# Absolute levels of central carbon metabolites and cofactors in DMSO-treated mouse RAW macrophage cells

Cells of the RAW mouse macrophage cell line were given DMSO as a vehicle control, with a medium change after 30 minutes and a further 7 hours in culture, then washed and quenched in liquid nitrogen. A targeted set of glycolytic, pentose phosphate and TCA cycle intermediates, adenine nucleotides and redox cofactors was measured by hydrophilic interaction chromatography with mass spectrometry in negative ion mode. Amounts were normalised to cellular protein.

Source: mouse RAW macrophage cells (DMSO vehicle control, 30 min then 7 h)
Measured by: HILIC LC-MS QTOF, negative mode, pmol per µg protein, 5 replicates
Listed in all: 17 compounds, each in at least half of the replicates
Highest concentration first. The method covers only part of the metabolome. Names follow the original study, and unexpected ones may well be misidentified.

rank	molecule
1	ATP
2	ADP
3	Citric acid
4	Malic acid
5	Glucose 6-phosphate
6	Fructose 1,6-bisphosphate
7	3-Phosphoglyceric acid
8	AMP
9	6-Phosphogluconic acid
10	NAD+
11	Ribose phosphate
12	NADP+
13	Sedoheptulose 7-phosphate
14	FAD
15	NADPH
16	NADH
17	Acetoacetyl-CoA

ATP far exceeds ADP and AMP, as expected for cells with a healthy energy charge. NADH and NADPH appear far lower than their oxidized forms. Reduced nicotinamide cofactors are labile during extraction, so these ratios may understate the reduced pools.